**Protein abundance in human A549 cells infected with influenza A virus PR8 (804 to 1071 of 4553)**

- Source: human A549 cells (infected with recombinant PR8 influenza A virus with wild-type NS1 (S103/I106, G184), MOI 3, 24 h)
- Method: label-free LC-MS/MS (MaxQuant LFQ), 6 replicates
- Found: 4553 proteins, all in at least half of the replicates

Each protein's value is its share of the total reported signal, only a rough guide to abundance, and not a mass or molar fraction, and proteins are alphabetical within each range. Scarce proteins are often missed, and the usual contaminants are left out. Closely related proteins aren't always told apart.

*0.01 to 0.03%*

| gene | protein |
| --- | --- |
| ABCF1 | ATP-binding cassette sub-family F member 1 |
| ACOT7 | Cytosolic acyl coenzyme A thioester hydrolase |
| ADSL | Adenylosuccinate lyase |
| AGPS | Alkyldihydroxyacetonephosphate synthase, peroxisomal |
| AIMP1 | Aminoacyl tRNA synthase complex-interacting multifunctional protein 1 |
| AIMP2 | Aminoacyl tRNA synthase complex-interacting multifunctional protein 2 |
| AK2 | Adenylate kinase 2, mitochondrial |
| AK3 | GTP:AMP phosphotransferase AK3, mitochondrial |
| ALDH1B1 | Aldehyde dehydrogenase X, mitochondrial |
| ALDH9A1 | 4-trimethylaminobutyraldehyde dehydrogenase |
| AP1G1 | AP-1 complex subunit gamma-1 |
| AP2A1 | AP-2 complex subunit alpha-1 |
| AP3B1 | AP-3 complex subunit beta-1 |
| ATAD3A | ATPase family AAA domain-containing protein 3A |
| ATL3 | Atlastin-3 |
| ATP2B1 | Plasma membrane calcium-transporting ATPase 1 |
| ATP5MG | ATP synthase F(0) complex subunit g, mitochondrial |
| B2M | Beta-2-microglobulin |
| BAG2 | BAG family molecular chaperone regulator 2 |
| BAZ1B | Tyrosine-protein kinase BAZ1B |
| BLVRA | Biliverdin reductase A |
| BOLA2 | BolA-like protein 2 |
| BRIX1 | Ribosome biogenesis protein BRX1 homolog |
| BUB3 | Mitotic checkpoint protein BUB3 |
| BZW2 | eIF5-mimic protein 1 |
| CA12 | Carbonic anhydrase 12 |
| CAPZA1 | F-actin-capping protein subunit alpha-1 |
| CAV1 | Caveolin-1 |
| CCAR1 | Cell division cycle and apoptosis regulator protein 1 |
| CCDC47 | PAT complex subunit CCDC47 |
| CCDC6 | Coiled-coil domain-containing protein 6 |
| CDC37 | Hsp90 co-chaperone Cdc37 |
| CDC5L | Cell division cycle 5-like protein |
| CDV3 | Protein CDV3 homolog |
| CEBPZ | CCAAT/enhancer-binding protein zeta |
| CHMP4B | Charged multivesicular body protein 4b |
| CHORDC1 | Cysteine and histidine-rich domain-containing protein 1 |
| CMPK1 | UMP-CMP kinase |
| COPE | Coatomer subunit epsilon |
| COPS2 | COP9 signalosome complex subunit 2 |
| COPS4 | COP9 signalosome complex subunit 4 |
| CPLX2 | Complexin-2 |
| CRK | Adapter molecule crk |
| CSRP1 | Cysteine and glycine-rich protein 1 |
| CSTF2 | Cleavage stimulation factor subunit 2 |
| CUL1 | Cullin-1 |
| CUL4B | Cullin-4B |
| CYC1 | Cytochrome c1, heme protein, mitochondrial |
| DBN1 | Drebrin |
| DDX19A | ATP-dependent RNA helicase DDX19A |
| DDX23 | Probable ATP-dependent RNA helicase DDX23 |
| DDX42 | ATP-dependent RNA helicase DDX42 |
| DIAPH1 | Protein diaphanous homolog 1 |
| DLST | Dihydrolipoyllysine-residue succinyltransferase component of 2-oxoglutarate dehydrogenase complex, mitochondrial |
| DNAJC7 | DnaJ homolog subfamily C member 7 |
| DNAJC8 | DnaJ homolog subfamily C member 8 |
| DNM1 | Dynamin-1 |
| DUT | Deoxyuridine 5'-triphosphate nucleotidohydrolase, mitochondrial |
| DYNC1I2 | Cytoplasmic dynein 1 intermediate chain 2 |
| ECI1 | Enoyl-CoA delta isomerase 1, mitochondrial |
| EDC4 | Enhancer of mRNA-decapping protein 4 |
| EDF1 | Endothelial differentiation-related factor 1 |
| EIF3J | Eukaryotic translation initiation factor 3 subunit J |
| ELOB | Elongin-B |
| EMC1 | ER membrane protein complex subunit 1 |
| EML4 | Echinoderm microtubule-associated protein-like 4 |
| ENAH | Protein enabled homolog |
| EPB41L2 | Band 4.1-like protein 2 |
| ERGIC1 | Endoplasmic reticulum-Golgi intermediate compartment protein 1 |
| ERO1A | ERO1-like protein alpha |
| ERP44 | Endoplasmic reticulum resident protein 44 |
| ESD | S-formylglutathione hydrolase |
| ESYT1 | Extended synaptotagmin-1 |
| EWSR1 | RNA-binding protein EWS |
| FAM107B | Protein FAM107B |
| FAM120A | Constitutive coactivator of PPAR-gamma-like protein 1 |
| FLII | Protein flightless-1 homolog |
| FLOT1 | Flotillin-1 |
| FTH1 | Ferritin heavy chain |
| FTL | Ferritin light chain |
| FXR1 | RNA-binding protein FXR1 |
| GALK1 | Galactokinase |
| GCLM | Glutamate--cysteine ligase regulatory subunit |
| GDI1 | Rab GDP dissociation inhibitor alpha |
| GEMIN5 | Gem-associated protein 5 |
| GFM1 | Elongation factor G, mitochondrial |
| GNAI3 | Guanine nucleotide-binding protein G(i) subunit alpha-3 |
| GNAS | Guanine nucleotide-binding protein G(s) subunit alpha isoforms short |
| GOLGB1 | Golgin subfamily B member 1 |
| GPD2 | Glycerol-3-phosphate dehydrogenase, mitochondrial |
| GPS1 | COP9 signalosome complex subunit 1 |
| GSS | Glutathione synthetase |
| GSTK1 | Glutathione S-transferase kappa 1 |
| H1-2 | Histone H1.2 |
| H2BC21 | Histone H2B type 2-E |
| HDAC2 | Histone deacetylase 2 |
| HEATR1 | HEAT repeat-containing protein 1 |
| HERC5 | E3 ISG15--protein ligase HERC5 |
| HEXIM1 | Protein HEXIM1 |
| HGS | Hepatocyte growth factor-regulated tyrosine kinase substrate |
| HMOX1 | Heme oxygenase 1 |
| HSD17B12 | Very-long-chain 3-oxoacyl-CoA reductase |
| HTATIP2 | Protein HTATIP2 |
| IDH3B | Isocitrate dehydrogenase [NAD] subunit beta, mitochondrial |
| IFIT1 | Antiviral innate immune response effector IFIT1 |
| IFIT3 | Interferon-induced protein with tetratricopeptide repeats 3 |
| IGF2BP3 | Insulin-like growth factor 2 mRNA-binding protein 3 |
| INF2 | Inverted formin-2 |
| ITPA | Inosine triphosphate pyrophosphatase |
| JPT2 | Jupiter microtubule associated homolog 2 |
| LETM1 | Mitochondrial proton/calcium exchanger protein |
| LMAN1 | Protein ERGIC-53 |
| LMAN2 | Vesicular integral-membrane protein VIP36 |
| LMF1 | Lipase maturation factor 1 |
| LRRC47 | Leucine-rich repeat-containing protein 47 |
| LRRFIP1 | Leucine-rich repeat flightless-interacting protein 1 |
| LUC7L2 | Putative RNA-binding protein Luc7-like 2 |
| MANF | Mesencephalic astrocyte-derived neurotrophic factor |
| MAP7 | Ensconsin |
| MAPK1 | Mitogen-activated protein kinase 1 |
| MESD | LRP chaperone MESD |
| MID1 | E3 ubiquitin-protein ligase Midline-1 |
| MPRIP | Myosin phosphatase Rho-interacting protein |
| MRTO4 | mRNA turnover protein 4 homolog |
| MT-CO2 | Cytochrome c oxidase subunit 2 |
| MTCH2 | Mitochondrial carrier homolog 2 |
| MTDH | Protein LYRIC |
| MTREX | Exosome RNA helicase MTR4 |
| MYDGF | Myeloid-derived growth factor |
| MYL12B | Myosin regulatory light chain 12B |
| MYO18A | Unconventional myosin-XVIIIa |
| MYO1E | Unconventional myosin-Ie |
| NAA10 | N-alpha-acetyltransferase 10 |
| NAPA | Alpha-soluble NSF attachment protein |
| NAT10 | RNA cytidine acetyltransferase |
| NCAPD2 | Condensin complex subunit 1 |
| NCEH1 | Neutral cholesterol ester hydrolase 1 |
| NCKAP1 | Nck-associated protein 1 |
| NDUFA7 | NADH dehydrogenase [ubiquinone] 1 alpha subcomplex subunit 7 |
| NDUFA9 | NADH dehydrogenase [ubiquinone] 1 alpha subcomplex subunit 9, mitochondrial |
| NDUFS3 | NADH dehydrogenase [ubiquinone] iron-sulfur protein 3, mitochondrial |
| NDUFV1 | NADH dehydrogenase [ubiquinone] flavoprotein 1, mitochondrial |
| NIBAN2 | Protein Niban 2 |
| NIT2 | Omega-amidase NIT2 |
| NOC2L | Nucleolar complex protein 2 homolog |
| NOMO2/NOMO3 | BOS complex subunit NOMO2 |
| NUCB1 | Nucleobindin-1 |
| NUDT5 | ADP-sugar pyrophosphatase |
| NUP155 | Nuclear pore complex protein Nup155 |
| NUP210 | Nuclear pore membrane glycoprotein 210 |
| NUP214 | Nuclear pore complex protein Nup214 |
| NUP93 | Nuclear pore complex protein Nup93 |
| NUTF2 | Nuclear transport factor 2 |
| OAS3 | 2'-5'-oligoadenylate synthase 3 |
| OAT | Ornithine aminotransferase, mitochondrial |
| OGDH | 2-oxoglutarate dehydrogenase complex component E1 |
| PACSIN2 | Protein kinase C and casein kinase substrate in neurons protein 2 |
| PAK2 | Serine/threonine-protein kinase PAK 2 |
| PALLD | Palladin |
| PC | Pyruvate carboxylase, mitochondrial |
| PCMT1 | Protein-L-isoaspartate(D-aspartate) O-methyltransferase |
| PCYOX1 | Prenylcysteine oxidase 1 |
| PDAP1 | 28 kDa heat- and acid-stable phosphoprotein |
| PDHA1 | Pyruvate dehydrogenase E1 component subunit alpha, somatic form, mitochondrial |
| PDHB | Pyruvate dehydrogenase E1 component subunit beta, mitochondrial |
| PES1 | Pescadillo homolog |
| PFDN1 | Prefoldin subunit 1 |
| PFDN6 | Prefoldin subunit 6 |
| PFKL | ATP-dependent 6-phosphofructokinase, liver type |
| PGAM5 | Serine/threonine-protein phosphatase PGAM5, mitochondrial |
| PGLS | 6-phosphogluconolactonase |
| PMM2 | Phosphomannomutase 2 |
| PNPO | Pyridoxine-5'-phosphate oxidase |
| PPA2 | Inorganic pyrophosphatase 2, mitochondrial |
| PPID | Peptidyl-prolyl cis-trans isomerase D |
| PPP1CA | Serine/threonine-protein phosphatase PP1-alpha catalytic subunit |
| PPP1R12A | Protein phosphatase 1 regulatory subunit 12A |
| PPP1R9A | Neurabin-1 |
| PRPF6 | Pre-mRNA-processing factor 6 |
| PRRC2C | Protein PRRC2C |
| PSIP1 | PC4 and SFRS1-interacting protein |
| PSMD14 | 26S proteasome non-ATPase regulatory subunit 14 |
| PSMD5 | 26S proteasome non-ATPase regulatory subunit 5 |
| PTPA | Serine/threonine-protein phosphatase 2A activator |
| PYCR1 | Pyrroline-5-carboxylate reductase 1, mitochondrial |
| RAB14 | Ras-related protein Rab-14 |
| RAB7A | Ras-related protein Rab-7a |
| RAC1/RAC2 | Ras-related C3 botulinum toxin substrate 1 |
| RAD50 | DNA repair protein RAD50 |
| RAI14 | Ankycorbin |
| RANBP1 | Ran-specific GTPase-activating protein |
| RANGAP1 | Ran GTPase-activating protein 1 |
| RAP1B | Ras-related protein Rap-1b |
| RBM39 | RNA-binding protein 39 |
| RBM4 | RNA-binding protein 4 |
| RBM8A | RNA-binding protein 8A |
| RHOA | Transforming protein RhoA |
| RNH1 | Ribonuclease inhibitor |
| RPA1 | Replication protein A 70 kDa DNA-binding subunit |
| RPS6KA3 | Ribosomal protein S6 kinase alpha-3 |
| RRM1 | Ribonucleoside-diphosphate reductase large subunit |
| RRP12 | RRP12-like protein |
| S100A13 | Protein S100-A13 |
| S100A16 | Protein S100-A16 |
| SAFB | Scaffold attachment factor B1 |
| SBDS | Ribosome maturation protein SBDS |
| SCP2 | Sterol carrier protein 2 |
| SDHB | Succinate dehydrogenase [ubiquinone] iron-sulfur subunit, mitochondrial |
| SEC23IP | SEC23-interacting protein |
| SEC24C | Protein transport protein Sec24C |
| SERPINB6 | Serpin B6 |
| SF1 | Splicing factor 1 |
| SF3A3 | Splicing factor 3A subunit 3 |
| SHTN1 | Shootin-1 |
| SKIC8 | Superkiller complex protein 8 |
| SLC1A5 | Neutral amino acid transporter B(0) |
| SLK | STE20-like serine/threonine-protein kinase |
| SLTM | SAFB-like transcription modulator |
| SMAP | Small acidic protein |
| SMARCA1 | SWI/SNF-related matrix-associated actin-dependent regulator of chromatin subfamily A member 1 |
| SMARCA5 | SWI/SNF-related matrix-associated actin-dependent regulator of chromatin subfamily A member 5 |
| SMG1 | Serine/threonine-protein kinase SMG1 |
| SNRPD1 | Small nuclear ribonucleoprotein Sm D1 |
| SNRPD3 | Small nuclear ribonucleoprotein Sm D3 |
| SNX1 | Sorting nexin-1 |
| SNX2 | Sorting nexin-2 |
| SOD2 | Superoxide dismutase [Mn], mitochondrial |
| SORD | Sorbitol dehydrogenase |
| SPCS2 | Signal peptidase complex subunit 2 |
| SPR | Sepiapterin reductase |
| SRM | Spermidine synthase |
| SRP54 | Signal recognition particle subunit SRP54 |
| SSR4 | Translocon-associated protein subunit delta |
| SUGT1 | Protein SGT1 homolog |
| SUPT5H | Transcription elongation factor SPT5 |
| SYNE2 | Nesprin-2 |
| TARDBP | TAR DNA-binding protein 43 |
| TBCE | Tubulin-specific chaperone E |
| TCEA1 | Transcription elongation factor A protein 1 |
| TCERG1 | Transcription elongation regulator 1 |
| TCOF1 | Treacle protein |
| TIMM50 | Mitochondrial import inner membrane translocase subunit TIM50 |
| TMED9 | Transmembrane emp24 domain-containing protein 9 |
| TMEM43 | Transmembrane protein 43 |
| TMOD3 | Tropomodulin-3 |
| TMX1 | Thioredoxin-related transmembrane protein 1 |
| TNS3 | Tensin-3 |
| TOMM40 | Mitochondrial import receptor subunit TOM40 homolog |
| TOP2B | DNA topoisomerase 2-beta |
| TRMT112 | Multifunctional methyltransferase subunit TRM112-like protein |
| TWF2 | Twinfilin-2 |
| TXNL1 | Thioredoxin-like protein 1 |
| UBA6 | Ubiquitin-like modifier-activating enzyme 6 |
| UBAP2L | Ubiquitin-associated protein 2-like |
| UBE2L3 | Ubiquitin-conjugating enzyme E2 L3 |
| UFD1 | Ubiquitin recognition factor in ER-associated degradation protein 1 |
| UMPS | Uridine 5'-monophosphate synthase |
| UPF1 | Regulator of nonsense transcripts 1 |
| USO1 | General vesicular transport factor p115 |
| USP10 | Ubiquitin carboxyl-terminal hydrolase 10 |
| VAT1 | Synaptic vesicle membrane protein VAT-1 homolog |
| VPS26A | Vacuolar protein sorting-associated protein 26A |
| VPS29 | Vacuolar protein sorting-associated protein 29 |
| WBP11 | WW domain-binding protein 11 |
| XRN1 | 5'-3' exoribonuclease 1 |
| YWHAQ | 14-3-3 protein theta |
| ZMPSTE24 | CAAX prenyl protease 1 homolog |
| ZYX | Zyxin |